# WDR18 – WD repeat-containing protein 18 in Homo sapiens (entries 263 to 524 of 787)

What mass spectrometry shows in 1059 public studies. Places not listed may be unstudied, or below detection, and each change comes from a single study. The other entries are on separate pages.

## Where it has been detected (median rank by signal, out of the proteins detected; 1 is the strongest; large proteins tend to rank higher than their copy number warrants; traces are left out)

* bone marrow leukemic blasts; #1100 of 2200 (1 study)
* kidney endothelial cells; #2200 of 8500 (1 study)
* lung endothelial cells; #2200 of 8500 (1 study)
* brainstem organoids; #1300 of 3000 (1 study)
* MOLM-13 cells; #1800 of 5800 (3 studies, 1800 to 2300)
* Panc-1 cells; #2000 of 6600 (5 studies, 1900 to 3500)
* cerebral organoids; #1900 of 6100 (7 studies, 1200 to 4100)
* OECM-1 cells; #2000 of 6700 (1 study)
* JHOC-5 cells; #2000 of 6900 (2 studies, 1700 to 2400)
* iPSC-derived neural cells; #2200 of 8300 (1 study)
* U937 cells; #1900 of 5800 (5 studies, 1600 to 2700)
* LNCaP-abl cells; #1100 of 1900 (1 study)
* olfactory neuroepithelial cells; #1300 of 2900 (1 study)
* aortic endothelial cells; #2300 of 8600 (1 study)
* LS180 cells; #2600 of 11000 (1 study)
* BE(2)-C cells; #1800 of 5400 (2 studies, 1400 to 2300)
* DAOY cells; #1900 of 5900 (2 studies)
* OCI-AML3 cells; #1600 of 4300 (3 studies)
* fibroblasts; #1900 of 5700 (6 studies, 1200 to 4200)
* kidney tubules; #1700 of 5000 (1 study)
* thymus; #1400 of 3100 (1 study)
* myospheres; #1200 of 2500 (1 study)
* 293T cells; #1800 of 5400 (2 studies, 1800 to 1900)
* ERα-CALUX cells; #1700 of 4700 (1 study)
* TEX cells; #2000 of 6800 (1 study)
* lymphoblastoid cells; #1500 of 3600 (2 studies, 1200 to 1800)
* Hep3B2.1-7 cells; #2000 of 6600 (1 study)
* fibroblasts (Homo sapiens with Human betaherpesvirus 5); #2100 of 6900 (1 study)
* HPAC cells; #2000 of 6100 (1 study)
* HPNE cells; #1800 of 4900 (1 study)
* choroid plexus organoids; #2000 of 6300 (1 study)
* umbilical cord blood; #1200 of 2200 (1 study)
* urothelial cells; #2200 of 7500 (1 study)
* DKFZ-BT66 cells; #1900 of 5700 (1 study)
* U251 cells; #1900 of 5400 (3 studies, 1200 to 2300)
* HCT116 cells; #1900 of 5600 (30 studies, middle half 1600 to 2400)
* SW48 cells; #1500 of 3400 (1 study)
* bone marrow stromal stem cells; #1500 of 3700 (1 study)
* T-ALL cells; #2200 of 7500 (1 study)
* HCT-15 cells; #1900 of 5900 (2 studies, 1200 to 2600)
* MUTZ-3 cells; #1600 of 4200 (1 study)
* keratinocytes; #1600 of 4100 (6 studies, 1400 to 2500)
* pelvis; #1900 of 5400 (1 study)
* HepAD38 cells; #1700 of 4400 (1 study)
* UT-7 cells; #2000 of 5900 (1 study)
* NLF cells; #1500 of 3600 (1 study)
* SUP-T1 cells; #1300 of 2700 (2 studies, 1300 to 1400)
* chronic lymphocytic leukemia cells; #1600 of 3800 (3 studies, 1000 to 1800)
* HT-29 cells; #2200 of 7100 (6 studies, 820 to 3600)
* memory T cells; #1900 of 5500 (1 study)
* A431 cells; #2000 of 6200 (4 studies, 1200 to 2300)
* SF188 cells; #1400 of 2800 (1 study)
* hepatic stellate cells; #2100 of 6400 (1 study)
* naive T cells; #1900 of 5400 (1 study)
* blood outgrowth endothelial cells; #2400 of 8300 (1 study)
* BJ-5ta cells; #2100 of 6400 (1 study)
* iPSC-derived astrocytes (Homo sapiens with JC polyomavirus); #2300 of 7600 (1 study)
* glioblastoma stem cells; #1300 of 2500 (1 study)
* H4 neuroglioma cells; #1500 of 3500 (1 study)
* pancreatic neuroendocrine neoplasm; #2200 of 7000 (1 study)
* UPMD2 cells; #1500 of 3200 (1 study)
* SK-MEL-28 cells; #2200 of 7000 (2 studies, 1600 to 2700)
* BT-20 cells; #2000 of 6000 (2 studies, 2000 to 2100)
* UM-UC-3 cells; #1700 of 4100 (2 studies)
* PC-3 cells; #2100 of 6600 (8 studies, middle half 1800 to 2700)
* HLE-B3 cells; #1800 of 4600 (1 study)
* NCI-H2030 cells; #2000 of 5600 (2 studies, 1700 to 2200)
* frontal lobe; #1400 of 3000 (1 study)
* CD34+ bone marrow cells; #1700 of 4100 (1 study)
* Kasumi-1 cells; #1800 of 4500 (3 studies, 1400 to 2100)
* MV4-11 cells; #2100 of 6300 (6 studies, 1500 to 2800)
* HEK293A cells; #1800 of 4400 (1 study)
* HBEC3-KT cells; #1800 of 4600 (1 study)
* amniotic fluid cells; #1400 of 2700 (1 study)
* HFF-1 cells (Homo sapiens with Human betaherpesvirus 5); #1900 of 5100 (1 study)
* adipose tissue mast cells; #1500 of 3000 (1 study)
* RPE1 cells; #1800 of 4600 (3 studies, 1700 to 2200)
* Jurkat cells; #2200 of 6500 (14 studies, middle half 1900 to 2500)
* Mono-Mac-6 cells; #2100 of 6000 (1 study)
* 143B cells; #1800 of 4500 (1 study)
* meibomian gland carcinoma cells; #1600 of 3800 (1 study)
* SUIT-2 cells; #1300 of 2500 (1 study)
* Huh1 cells; #2100 of 5900 (2 studies, 1700 to 2400)
* JJN-3 cells; #2500 of 8400 (1 study)
* glioblastoma cells; #2200 of 6400 (5 studies, 1300 to 4400)
* liver endothelial cells; #2500 of 8400 (1 study)
* NCI-H838 cells; #1500 of 3100 (1 study)
* ARPE-19 cells; #2200 of 6600 (2 studies, 2100 to 2300)
* HFFF2 cells (Homo sapiens with Human betaherpesvirus 5); #2200 of 6800 (1 study)
* iPSC-derived neuronal cells; #2400 of 7600 (1 study)
* glioblastoma primary cells; #1500 of 3200 (1 study)
* germinal vesicle oocytes; #2100 of 6000 (1 study)
* SK-OV-3 cells; #1800 of 4400 (4 studies, 1400 to 1900)
* breast tumor; #1800 of 4600 (5 studies, 1300 to 2100)
* JSQ-3 cells; #1600 of 3300 (1 study)
* 92-1 cells; #1500 of 2900 (1 study)
* C-28/I2 cells; #1700 of 3800 (1 study)
* Calu-3 cells; #2400 of 7400 (2 studies, 2100 to 2600)
* pelvis bone marrow; #2000 of 5500 (1 study)
* cortical organoids; #1900 of 4900 (4 studies, 970 to 2300)
* H1944 cells; #1400 of 2700 (1 study)
* placental villi; #1600 of 3200 (1 study)
* CD8+ T cell clones; #1500 of 2800 (1 study)
* NB4 cells; #1900 of 4900 (2 studies, 1700 to 2200)
* HMy2.C1R cells; #2400 of 7700 (1 study)
* AC16 cells (Homo sapiens with Severe acute respiratory syndrome coronavirus 2); #1800 of 4400 (1 study)
* skin organoid epidermis; #2300 of 7100 (1 study)
* kidney; #1900 of 4700 (2 studies)
* bone marrow mesenchymal stromal cells; #1900 of 4800 (2 studies, 1600 to 2300)
* kidney tubular epithelial cells; #2700 of 9200 (1 study)
* SNU-423 cells; #2300 of 6600 (1 study)
* HUVEC; #2300 of 6500 (5 studies, 2000 to 2700)
* umbilical vein endothelial cells; #2100 of 5900 (3 studies, 1900 to 2600)
* HPB-ALL cells; #1600 of 3200 (1 study)
* PNT1A cells; #2000 of 5300 (1 study)
* 2102Ep cells; #1600 of 3200 (1 study)
* induced regulatory T cells; #1700 of 3500 (1 study)
* bronchial epithelial cells (Homo sapiens with Severe acute respiratory syndrome coronavirus 2); #2100 of 5400 (1 study)
* bone marrow mesenchymal stem cells; #2100 of 5500 (2 studies)
* bronchial epithelial cells (Homo sapiens with Severe acute respiratory syndrome-related coronavirus); #2100 of 5400 (1 study)
* RC-K8 cells; #2500 of 7800 (1 study)
* dermal microvascular endothelial cells; #2300 of 6700 (2 studies, 1900 to 2700)
* lung tumor; #2300 of 6600 (3 studies, 1800 to 2900)
* LGG275 astrocytoma cells; #2100 of 5300 (1 study)
* WaGa cells (Homo sapiens with Merkel cell polyomavirus); #1800 of 4200 (1 study)
* HPDE cells; #1400 of 2500 (1 study)
* liver sinusoidal endothelial cells; #2400 of 6800 (1 study)
* stem cell-derived cardiomyocyte aggregates; #1800 of 4000 (1 study)
* NALM-6 cells; #2600 of 8100 (1 study)
* placenta barrier model; #2400 of 7000 (1 study)
* aortic smooth muscle cells; #2100 of 5300 (1 study)
* H1975 cells; #1600 of 3000 (1 study)
* SNU-C5 cells (Homo sapiens with Escherichia coli); #2800 of 9100 (1 study)
* blastocyst; #2200 of 5800 (1 study)
* SKOV3-IP1 cells; #2300 of 6300 (1 study)
* osteoblasts; #2400 of 7100 (1 study)
* iPSC-derived midbrain dopaminergic neurons; #2400 of 6800 (2 studies, 1900 to 2900)
* peripheral blood mononuclear cells; #2300 of 6100 (4 studies, 1200 to 2500)
* bronchial epithelial cells; #2000 of 4600 (2 studies, 1900 to 2000)
* MDA-MB-468 cells; #2300 of 6200 (4 studies, 1400 to 3300)
* pancreatic islets; #2400 of 6900 (1 study)
* skull bone marrow; #1900 of 4300 (1 study)
* ovarian tumor; #2500 of 7300 (3 studies, 1600 to 2900)
* BT-549 cells; #2200 of 5900 (4 studies, 1300 to 3700)
* MOLT-4 cells; #2200 of 5600 (2 studies, 1800 to 2600)
* C1R cells; #1400 of 2200 (1 study)
* T47D cells; #2200 of 5700 (4 studies, 1400 to 3100)
* NCI-H1568 cells; #2500 of 7200 (1 study)
* pericytes; #2400 of 6500 (1 study)
* triple-negative breast cancer cells; #1400 of 2300 (1 study)
* iPSC-derived microglia; #2400 of 6700 (2 studies, 1500 to 3400)
* pancreatic cancer cell lines; #1800 of 3500 (1 study)
* HD-MB03 cells; #2000 of 4300 (2 studies, 1600 to 2400)
* iPSC-derived cortical neurons; #2200 of 5500 (2 studies, 1800 to 2600)
* MM6 cells; #2300 of 5900 (1 study)
* T cells; #1900 of 4000 (5 studies, 1400 to 2000)
* glioma stem cells; #2500 of 7000 (3 studies, 1200 to 4200)
* LM3 cells; #2200 of 5300 (1 study)
* embryoid bodies; #2600 of 7200 (1 study)
* DLD-1 cells; #1900 of 3800 (9 studies, middle half 1600 to 2000)
* HFF-1 cells (Homo sapiens with Monkeypox virus); #1700 of 3000 (1 study)
* craniopharyngioma; #2200 of 5300 (1 study)
* gingival fibroblasts (Homo sapiens with Human alphaherpesvirus 1); #2200 of 5200 (1 study)
* epidermis; #1500 of 2600 (1 study)
* activated CD4+ T cells; #1800 of 3400 (1 study)
* bone marrow mesenchymal progenitor cells; #1800 of 3500 (1 study)
* HFF-1 cells; #2100 of 4700 (4 studies, 1900 to 2700)
* intrahepatic cholangiocarcinoma cell lines; #1600 of 2700 (1 study)
* PL45 cells; #1500 of 2500 (1 study)
* OCI-Ly1 cells; #2700 of 7900 (1 study)
* NCI-H292 cells; #2300 of 6000 (1 study)
* pancreatic β-like cell spheroids; #1500 of 2400 (1 study)
* SUM159PT cells; #2300 of 5600 (5 studies, 780 to 3200)
* Calu-3 cells (Homo sapiens with Severe acute respiratory syndrome coronavirus 2); #2600 of 7400 (3 studies, 2300 to 3500)
* foreskin fibroblasts; #1700 of 3000 (3 studies, 1400 to 3600)
* ACHN cells; #1800 of 3400 (1 study)
* WM239A cells; #2600 of 7200 (1 study)
* OE33 cells; #2100 of 4600 (2 studies, 1900 to 2300)
* SNU-C5 cells; #2700 of 8000 (1 study)
* Expi293F cells; #1800 of 3400 (1 study)
* CCRF-CEM cells; #1900 of 3600 (1 study)
* LOUCY cells; #1900 of 3600 (1 study)
* Capan-2 cells; #2200 of 4900 (1 study)
* dermal fibroblasts; #2400 of 5800 (7 studies, 1500 to 2900)
* SK-N-SH cells (Homo sapiens with Severe acute respiratory syndrome coronavirus 2); #2100 of 4600 (1 study)
* PeTa cells; #1900 of 3700 (1 study)
* prostate cancer organoids; #2600 of 7100 (1 study)
* mesenchymal stem cells; #2200 of 4800 (4 studies, 1500 to 2900)
* D283 Med cells; #3100 of 9600 (1 study)
* MKL-1 cells (Homo sapiens with Merkel cell polyomavirus); #2000 of 3900 (1 study)
* colorectal adenoma; #2300 of 5200 (2 studies, 1900 to 2600)
* skin fibroblasts; #2000 of 4300 (6 studies, 850 to 3500)
* HFFF2 cells; #2600 of 6700 (1 study)
* hepatocyte-like cells; #1800 of 3300 (1 study)
* SK-N-BE(2)-C cells; #2200 of 4700 (1 study)
* CHLA-266 cells; #1700 of 2700 (1 study)
* skin mast cells; #1700 of 2900 (1 study)
* patient-derived tumoroids; #2600 of 6600 (1 study)
* tumor; #2500 of 6200 (1 study)
* ovarian carcinoma; #2100 of 4400 (1 study)
* renal proximal tubular epithelial cells (Homo sapiens with BK polyomavirus); #2700 of 7500 (1 study)
* endometrium; #2000 of 4000 (1 study)
* OVCAR-8 cells; #2500 of 6300 (2 studies, 1900 to 3100)
* lentoid bodies; #3000 of 8700 (1 study)
* GAMG cells; #2700 of 7000 (2 studies, 2400 to 2900)
* vertebra bone marrow; #2400 of 5400 (1 study)
* SiHa cells (Homo sapiens with Human papillomavirus type 16); #2000 of 3900 (1 study)
* MNT-1 cells; #2400 of 5800 (2 studies, 2300 to 2600)
* pancreas; #2500 of 6200 (3 studies, 2100 to 2700)
* adrenal gland; #2700 of 6900 (2 studies, 2200 to 3100)
* HMEC-1 cells; #1900 of 3300 (1 study)
* tonsil; #2300 of 5000 (1 study)
* RPMI-8226 cells; #2500 of 6200 (2 studies, 1700 to 3300)
* pericytes (Homo sapiens with Human immunodeficiency virus 1 with Severe acute respiratory syndrome coronavirus 2); #2600 of 6500 (1 study)
* MDA-MB-231 cells; #2400 of 5300 (24 studies, middle half 1900 to 2700)
* SeAx cells; #1900 of 3500 (1 study)
* MOLT-16 cells; #1900 of 3400 (1 study)
* cervical squamous cell carcinoma cells; #2600 of 6300 (1 study)
* fibroblasts (Homo sapiens with human cytomegalovirus); #2600 of 6600 (1 study)
* Caco-2 cells; #2400 of 5200 (5 studies, 1500 to 2800)
* RCC4 cells; #2600 of 6300 (1 study)
* COR-L24 cells; #3000 of 8500 (1 study)
* ECRF24 cells; #1900 of 3300 (1 study)
* lung; #2800 of 7300 (4 studies, 2100 to 3600)
* granulosa cells; #2100 of 4000 (4 studies, 1500 to 2700)
* KBM-7 cells; #2900 of 7500 (1 study)
* pericytes (Homo sapiens with Severe acute respiratory syndrome coronavirus 2); #2700 of 6500 (1 study)
* dentate gyrus; #2300 of 4900 (1 study)
* P12-ICHIKAWA cells; #1900 of 3300 (1 study)
* Burkitt lymphoma tumor; #2300 of 4900 (1 study)
* articular chondrocytes; #2800 of 7200 (1 study)
* Ishikawa cells; #2400 of 5400 (2 studies, 2400 to 2500)
* melanoma; #2800 of 7300 (3 studies, 2200 to 3500)
* Caki-1 cells; #1800 of 2800 (2 studies, 1400 to 2100)
* SNU-387 cells; #2600 of 6300 (2 studies, 2100 to 3200)
* intestinal epithelial cell monolayers; #2500 of 5500 (1 study)
* cardiac organoids; #2400 of 5200 (2 studies, 2100 to 2800)
* CD3+ T cells; #1900 of 3100 (1 study)
* HUVEC-CS cells; #2600 of 5900 (1 study)
* CD4+CCR6+ T cells; #2400 of 5000 (1 study)
* enteroids; #2700 of 6300 (1 study)
* HSB-2 cells; #2000 of 3300 (1 study)
* conventional CD4+ T cells; #1800 of 3000 (1 study)
* head and neck squamous cell carcinoma tumor; #3300 of 9200 (1 study)
* exocrine pancreas; #2600 of 5800 (2 studies, 2500 to 2700)
* pleura; #2500 of 5500 (1 study)
* A-498 cells; #2500 of 5300 (2 studies, 2100 to 2900)
* hepatic progenitor cells; #2000 of 3400 (1 study)
* liver metastasis; #2900 of 7000 (1 study)
* renal proximal tubular epithelial cells; #3000 of 7500 (1 study)
* OE19 cells; #2000 of 3200 (1 study)
* HGEK-16 gingival keratinocytes (Homo sapiens with Aggregatibacter actinomycetemcomitans); #2000 of 3300 (1 study)
* ALL-SIL cells; #2000 of 3300 (1 study)
* KARPAS-45 cells; #2000 of 3400 (1 study)
* TT cells; #3100 of 8100 (1 study)
* coronary artery endothelial cells; #2400 of 4800 (2 studies, 2100 to 2700)
* nasal epithelium ALI culture; #2300 of 4300 (1 study)
* LM2 cells; #3000 of 7400 (1 study)
* PEER cells; #2000 of 3400 (1 study)
* SK-MEL-239 cells; #2400 of 4700 (1 study)
* vertebra; #2700 of 5700 (1 study)
* brain; #2700 of 5700 (2 studies, 2500 to 2800)